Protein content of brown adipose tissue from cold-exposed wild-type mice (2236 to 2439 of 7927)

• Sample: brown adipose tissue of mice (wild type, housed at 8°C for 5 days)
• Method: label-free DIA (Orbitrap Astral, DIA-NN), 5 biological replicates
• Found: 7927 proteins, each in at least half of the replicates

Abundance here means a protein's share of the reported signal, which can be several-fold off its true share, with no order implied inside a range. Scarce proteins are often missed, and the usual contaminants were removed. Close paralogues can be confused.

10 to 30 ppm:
ATP-binding cassette sub-family B member 10, mitochondrial (Abcb10); Beta-3 adrenergic receptor (Adrb3); AH receptor-interacting protein (Aip); Adenylate kinase 4, mitochondrial (Ak4); AMP deaminase 3 (Ampd3); Anoctamin-6 (Ano6); Aminopeptidase N (Anpep); AP-3 complex subunit delta-1 (Ap3d1); AP-3 complex subunit mu-1 (Ap3m1); Apoptosis inhibitor 5 (Api5); Apolipoprotein B-100 (Apob); DCC-interacting protein 13-beta (Appl2); Sarcoplasmic/endoplasmic reticulum calcium ATPase 3 (Atp2a3); Probable phospholipid-transporting ATPase IIB (Atp9b); Ataxin-2-like protein (Atxn2l); Lipid droplet-regulating VLDL assembly factor AUP1 (Aup1); Beta-2-microglobulin (B2m); Bromodomain adjacent to zinc finger domain protein 2A (Baz2a); Bone marrow stromal antigen 2 (Bst2); Voltage-dependent calcium channel subunit alpha-2/delta-1 (Cacna2d1); Calmodulin-1 (Calm1/Calm2/Calm3).
Probable cysteine--tRNA ligase, mitochondrial (Cars2); Caskin-2 (Caskin2); Calsequestrin-1 (Casq1); PAT complex subunit CCDC47 (Ccdc47); Cell division cycle protein 23 homolog (Cdc23); CUGBP Elav-like family member 1 (Celf1); Chromodomain-helicase-DNA-binding protein 4 (Chd4); Charged multivesicular body protein 2a (Chmp2a); Clathrin interactor 1 (Clint1); Putative lipid scramblase CLPTM1 (Clptm1); COX assembly mitochondrial protein homolog (Cmc1); 2',3'-cyclic-nucleotide 3'-phosphodiesterase (Cnp); Cordon-bleu protein-like 1 (Cobll1); Collagen alpha-1(I) chain (Col1a1); COMM domain-containing protein 7 (Commd7); Protein disulfide isomerase Creld1 (Creld1); Peroxisomal carnitine O-octanoyltransferase (Crot); Cystatin-C (Cst3); Dipeptidyl peptidase 1 (Ctsc); Cullin-3 (Cul3); Cullin-5 (Cul5).
CYFIP-related Rac1 interactor B (Cyrib); DEP domain-containing mTOR-interacting protein (Deptor); H/ACA ribonucleoprotein complex subunit DKC1 (Dkc1); ATP synthase subunit s, mitochondrial (Dmac2l); DnaJ homolog subfamily B member 6 (Dnajb6); DnaJ homolog subfamily C member 3 (Dnajc3); Dolichol-phosphate mannosyltransferase subunit 1 (Dpm1); D-aminoacyl-tRNA deacylase 2 (Dtd2); 3-beta-hydroxysteroid-Delta(8),Delta(7)-isomerase (Ebp); Eukaryotic translation initiation factor 3 subunit K (Eif3k); Epidermal growth factor receptor substrate 15-like 1 (Eps15l1); RNA-binding protein EWS (Ewsr1); Coagulation factor XII (F12); Fatty acid-binding protein, liver (Fabp1); Protein FAM136A (Fam136a); F-box only protein 4 (Fbxo4); Peptidyl-prolyl cis-trans isomerase FKBP8 (Fkbp8); Flavin-containing monooxygenase 5 (Fmo5); Cyclin-G-associated kinase (Gak); N-acetylgalactosamine kinase (Galk2); H/ACA ribonucleoprotein complex subunit 1 (Gar1).
Glutamyl-tRNA(Gln) amidotransferase subunit B, mitochondrial (Gatb); GMP reductase 2 (Gmpr2); Guanine nucleotide-binding protein G(i) subunit alpha-1 (Gnai1); Gephyrin (Gphn); Phosphatidylinositol-glycan-specific phospholipase D (Gpld1); Glutathione S-transferase theta-3 (Gstt3); Beta-glucuronidase (Gusb); Very-long-chain (3R)-3-hydroxyacyl-CoA dehydratase 3 (Hacd3); Protein deacetylase HDAC6 (Hdac6); Haloacid dehalogenase-like hydrolase domain-containing protein 3 (Hdhd3); Beta-hexosaminidase subunit alpha (Hexa); Porphobilinogen deaminase (Hmbs); High mobility group protein HMG-I/HMG-Y (Hmga1); Hydroxymethylglutaryl-CoA synthase, mitochondrial (Hmgcs2); 2-hydroxyacyl-CoA lyase 2 (Ilvbl); Inverted formin-2 (Inf2); 3-ketodihydrosphingosine reductase (Kdsr); KH domain-containing, RNA-binding, signal transduction-associated protein 1 (Khdrbs1); Plasma kallikrein (Klkb1); Kinectin (Ktn1); L-2-hydroxyglutarate dehydrogenase, mitochondrial (L2hgdh).
Serine beta-lactamase-like protein LACTB, mitochondrial (Lactb); Delta(14)-sterol reductase LBR (Lbr); Protein lin-7 homolog C (Lin7c); Lysosomal cobalamin transport escort protein LMBD1 (Lmbrd1); Leucine-rich repeat-containing protein 40 (Lrrc40); Leucine-rich repeat-containing protein 47 (Lrrc47); U6 snRNA-associated Sm-like protein LSm4 (Lsm4); U6 snRNA-associated Sm-like protein LSm6 (Lsm6); Leukotriene C4 synthase (Ltc4s); Acyl-protein thioesterase 2 (Lypla2); Mitofusin-1 (Mfn1); Multimerin-2 (Mmrn2); MOB-like protein phocein (Mob4); Mannosyl-oligosaccharide glucosidase (Mogs); Methylthioribose-1-phosphate isomerase (Mri1); Large ribosomal subunit protein uL11m (Mrpl11); Large ribosomal subunit protein bL28m (Mrpl28); Large ribosomal subunit protein mL40 (Mrpl40); Large ribosomal subunit protein uL29m (Mrpl47); Large ribosomal subunit protein mL49 (Mrpl49); Large ribosomal subunit protein mL63 (Mrpl57).
RNA-binding protein Musashi homolog 2 (Msi2); Serine/threonine-protein kinase mTOR (Mtor); Myosin-14 (Myh14); Myosin light chain 1/3, skeletal muscle isoform (Myl1); Unconventional myosin-Ib (Myo1b); N-acylethanolamine-hydrolyzing acid amidase (Naaa); Nicastrin (Ncstn); NADH dehydrogenase (ubiquinone) complex I, assembly factor 6 (Ndufaf6); NADH dehydrogenase [ubiquinone] 1 beta subcomplex subunit 2, mitochondrial (Ndufb2); Neurofilament light polypeptide (Nefl); NFU1 iron-sulfur cluster scaffold homolog, mitochondrial (Nfu1); Glycylpeptide N-tetradecanoyltransferase 2 (Nmt2); Nicotinamide N-methyltransferase (Nnmt); Ribosyldihydronicotinamide dehydrogenase [quinone] (Nqo2); GTPase NRas (Nras); Nardilysin (Nrdc); Sterol-4-alpha-carboxylate 3-dehydrogenase, decarboxylating (Nsdhl); NSFL1 cofactor p47 (Nsfl1c); Nuclear pore complex protein Nup93 (Nup93); Optineurin (Optn); Ig kappa chain V-V region L6 (P01638).
Ig kappa chain V-V region HP 123E6 (P01646); Probable proline--tRNA ligase, mitochondrial (Pars2); PGC-1 and ERR-induced regulator in muscle protein 1 (Perm1); Protein PET100 homolog, mitochondrial (Pet100); Peroxisomal membrane protein 11A (Pex11a); Peroxisomal biogenesis factor 3 (Pex3); Phosphoribosylformylglycinamidine synthase (Pfas); Phosphopentomutase (Pgm2); 14 kDa phosphohistidine phosphatase (Phpt1); GPI-anchor transamidase component PIGS (Pigs); 1-phosphatidylinositol 4,5-bisphosphate phosphodiesterase beta-3 (Plcb3); 1-phosphatidylinositol 4,5-bisphosphate phosphodiesterase gamma-1 (Plcg1); Protein phosphatase 1B (Ppm1b); Protein phosphatase 1F (Ppm1f); cAMP-dependent protein kinase type II-alpha regulatory subunit (Prkar2a); Proteasome subunit beta type-8 (Psmb8); Prostaglandin reductase 1 (Ptgr1); Peroxidasin homolog (Pxdn); Ras-related protein Rab-3A (Rab3a); UV excision repair protein RAD23 homolog A (Rad23a); Rap1 GTPase-GDP dissociation stimulator 1 (Rap1gds1).
RNA-binding protein 8A (Rbm8a); Ribosomal protein eL22-like 1 (Rpl22l1); Ribosomal protein S6 kinase alpha-3 (Rps6ka3); SUMO-activating enzyme subunit 1 (Sae1); N-terminal kinase-like protein (Scyl1); Translocation protein SEC63 homolog (Sec63); Septin-4 (Septin4); Corticosteroid-binding globulin (Serpina6); Splicing factor 1 (Sf1); Epsilon-sarcoglycan (Sgce); SH3 domain-binding glutamic acid-rich-like protein 3 (Sh3bgrl3); Solute carrier family 12 member 7 (Slc12a7); Excitatory amino acid transporter 1 (Slc1a3); Peroxisomal membrane protein PMP34 (Slc25a17); Mitochondrial adenyl nucleotide antiporter SLC25A23 (Slc25a23); Stromal membrane-associated protein 1 (Smap1); SWI/SNF complex subunit SMARCC2 (Smarcc2); Small integral membrane protein 20 (Smim20); Synaptosomal-associated protein 23 (Snap23); Synaptosomal-associated protein 47 (Snap47); Small nuclear ribonucleoprotein E (Snrpe).
Beta-1-syntrophin (Sntb1); Sorting nexin-27 (Snx27); Sorting nexin-9 (Snx9); SPARC (Sparc); SPRY domain-containing protein 4 (Spryd4); Serrate RNA effector molecule homolog (Srrt); Striatin-3 (Strn3); Syntaxin-binding protein 3 (Stxbp3); Synaptojanin-2-binding protein (Synj2bp); Threonine--tRNA ligase, mitochondrial (Tars2); Transducin beta-like protein 2 (Tbl2); Transferrin receptor protein 1 (Tfrc); Transforming growth factor beta-1-induced transcript 1 protein (Tgfb1i1); Thy-1 membrane glycoprotein (Thy1); Tight junction protein 2 (Tjp2); Bax inhibitor 1 (Tmbim6); Transmembrane protein 160 (Tmem160); DNA topoisomerase 2-beta (Top2b); Trafficking protein particle complex subunit 6B (Trappc6b); Tetratricopeptide repeat protein 39B (Ttc39b); Tubulin--tyrosine ligase-like protein 12 (Ttll12).
Transthyretin (Ttr); Thioredoxin domain-containing protein 12 (Txndc12); Splicing factor U2AF 35 kDa subunit (U2af1); NEDD8-activating enzyme E1 catalytic subunit (Uba3); Ubiquitin-associated protein 2-like (Ubap2l); Ubiquitin-conjugating enzyme E2 H (Ube2h); Nucleolar transcription factor 1 (Ubtf); Ubiquitin recognition factor in ER-associated degradation protein 1 (Ufd1); Uridine 5'-monophosphate synthase (Umps); Vacuolar protein sorting-associated protein 4B (Vps4b); WASH complex subunit 4 (Washc4); Xaa-Pro aminopeptidase 3 (Xpnpep3); Y-box-binding protein 3 (Ybx3); YTH domain-containing family protein 3 (Ythdf3); Transcriptional repressor protein YY1 (Yy1).